## Protein composition of whole blood from unexposed Sprague-Dawley rats (1 to 227 of 1364)

Whole blood was taken from Sprague-Dawley rats that had not been exposed to noise, serving as controls in a study of acute noise-induced hearing loss. The blood was collected with volumetric absorptive microsampling, in which a small porous tip soaks up a fixed volume of blood that is then dried. Such samples contain red cells, white cells, platelets and plasma together.

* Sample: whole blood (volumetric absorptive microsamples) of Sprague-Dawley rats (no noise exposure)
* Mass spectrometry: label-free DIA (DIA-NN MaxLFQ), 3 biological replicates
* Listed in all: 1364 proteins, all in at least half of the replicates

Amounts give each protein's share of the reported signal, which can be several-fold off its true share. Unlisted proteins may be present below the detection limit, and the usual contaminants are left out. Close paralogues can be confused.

Hbb: 14%; Slc4a1: 12%; Hba-a1: 11%; Hba-a3: 5.1%; Hbb: 3.8%; Aqp1: 1.7%; Alb: 1.5%; Ank1: 1.3%; Spta1: 1.3%; Stom: 1.2%; Actb/Actg1: 1.2%.
H2ax: 1.2%; Sptb: 1%; Gypc: 0.94%; AABR07021573.2: 0.92%; Lgals5: 0.9%; ENSRNOG00000068034: 0.83%; Epb42: 0.75%; Slc16a1: 0.67%; Thbs1: 0.63%; Fgg: 0.61%; Slc43a1: 0.58%.
Actbl2: 0.57%; Rps3a: 0.57%; Flna: 0.55%; Cd48: 0.55%; Cd36: 0.53%; Pf4: 0.53%; Gapdh: 0.53%; Ca2: 0.49%; Psmb5: 0.46%; H3-3b: 0.46%; Emb: 0.46%.
Myh9: 0.45%; Cd59: 0.44%; Fga: 0.43%; Apoe: 0.43%; Epb41: 0.41%; Itgb3: 0.4%; H2ac18: 0.4%; Ran: 0.39%; Itga2b: 0.38%; Myl6: 0.37%; H4c2: 0.32%.
Tubb1: 0.3%; Fgb: 0.29%; Mug1: 0.28%; Vwf: 0.26%; Ubcl1: 0.26%; Treml1: 0.26%; Rac1: 0.25%; Apoa1: 0.25%; Gp1bb: 0.24%; Tf: 0.24%; Reep5: 0.24%.
Slc14a1: 0.23%; Ca1: 0.23%; Btnl10: 0.23%; Dmtn: 0.23%; Apoc1: 0.22%; Rtn4: 0.18%; Abcc1: 0.18%; Rac2: 0.18%; Tuba4a: 0.16%; Bsg: 0.16%; Prpsap1: 0.16%.
Add2: 0.15%; A1m: 0.15%; Eef1a1: 0.15%; Hrg: 0.15%; Cd47: 0.15%; Tubb5: 0.15%; Ttr: 0.14%; Kif2a: 0.14%; Fn1: 0.14%; Ybx3: 0.14%; Gp1ba: 0.13%.
Slc25a4: 0.13%; B2m: 0.13%; Ahsg: 0.13%; Flot1: 0.12%; Tspan8: 0.12%; Atp2b4: 0.12%; ENSRNOG00000065048: 0.11%; Pdia3: 0.11%; Rps4x: 0.11%; H4f3: 0.11%; Mug5: 0.11%.
Clu: 0.11%; Prdx2: 0.11%; Gp9: 0.11%; Add1: 0.1%; Hspa5: 0.1%; Gp5: 0.1%; Mug2: 0.099%; Nptn: 0.098%; Calr: 0.097%; Gda: 0.097%; Apoc4: 0.096%.
Tuba1c: 0.096%; Cd9: 0.095%; Rps6: 0.094%; Tln1: 0.094%; Rap1a: 0.091%; Rps18: 0.087%; Tubb4b: 0.084%; Hrgl1: 0.084%; Tmpo: 0.083%; RT1 class I histocompatibility antigen, AA alpha chain (P16391): 0.083%; Naca: 0.082%.
Serpina1: 0.082%; Usp7: 0.081%; Eif1ax: 0.081%; F5: 0.077%; Rpl26: 0.076%; Txn: 0.076%; Mpig6b: 0.076%; Arf5: 0.075%; Macf1: 0.075%; Rps27a: 0.075%; C3: 0.075%.
Ackr1: 0.074%; Rps2: 0.073%; Atp1a1: 0.072%; Apoh: 0.071%; Cr1l: 0.07%; Cavin2: 0.07%; Canx: 0.07%; Serpina3l: 0.07%; Plp2: 0.07%; Flot2: 0.069%; Atp2a3: 0.068%.
Rhd: 0.068%; Capns1: 0.067%; Acp1: 0.065%; Rps14: 0.064%; Cdc42: 0.063%; Rps19: 0.063%; Mt-co2: 0.062%; Ngp: 0.061%; Rpl15: 0.061%; Hint1: 0.061%; Slc44a1: 0.061%.
Gsn: 0.06%; Mmrn1: 0.06%; Rab10: 0.059%; Serpina3k: 0.059%; Hspa2: 0.058%; Rpl14: 0.057%; Hpx: 0.057%; Banf1: 0.056%; Bcap31: 0.055%; Apoa2: 0.055%; Rhag: 0.055%.
Gapvd1: 0.054%; Capn1: 0.054%; Tfrc: 0.053%; Bin2: 0.053%; A2m: 0.053%; Vapa: 0.053%; Atp2b1: 0.053%; Itih4: 0.053%; Rps9: 0.052%; Camp: 0.052%; Rtn3: 0.052%.
Kras: 0.051%; C2cd2l: 0.051%; Rpl8: 0.051%; Snap23: 0.051%; Kel: 0.05%; Rps25: 0.05%; Rps8: 0.049%; Rab8b: 0.049%; Sod1: 0.048%; Rab27b: 0.048%; AABR07060872.1: 0.048%.
Rpl10-ps14: 0.048%; Slc40a1: 0.047%; ENSRNOG00000066500: 0.046%; Rpl23: 0.045%; Rpl7: 0.045%; Rpl13: 0.045%; Apeh: 0.045%; Rhoa: 0.045%; Cat: 0.045%; Prps1l3: 0.044%; Plscr1: 0.043%.
Tubb2a: 0.043%; Slc25a24: 0.043%; Slc25a5: 0.043%; Tmed2: 0.042%; Cfl1: 0.042%; Rps26: 0.041%; Art4: 0.041%; Rpl5: 0.04%; Igg-2a: 0.04%; Bpgm: 0.04%; Rps27l/Rps27: 0.04%.
Sacm1l: 0.039%; Stim1: 0.039%; Clec1b: 0.039%; S100a8: 0.039%; Esyt1: 0.039%; Cltc: 0.038%; Tpm3: 0.038%; Phb2: 0.038%; F11r: 0.038%; Rpl6: 0.038%; Endod1: 0.037%.
Cd82: 0.037%; Apoa4: 0.037%; Slc7a5: 0.037%; Spr: 0.035%; Vdac1: 0.035%; Slc16a10: 0.035%; Mug6: 0.035%; Rps17: 0.035%; Atp7b: 0.035%; Rpl22: 0.035%; Cd44: 0.035%.
Rab11b: 0.035%; Rab5a: 0.034%; Stx7: 0.034%; Gc: 0.034%; Rps5: 0.034%; Aldh9a1: 0.034%; Ermap: 0.034%.

Haemoglobin chains and proteins of the red-cell membrane and its skeleton lead the list: band 3 (Slc4a1), spectrins, ankyrin-1, protein 4.1, protein 4.2 and glycophorin-C. Platelet proteins such as platelet factor 4, thrombospondin-1 and the integrin alpha-IIb/beta-3 pair are also prominent. Plasma proteins such as albumin and fibrinogen rank lower than in plasma alone because cell proteins dominate.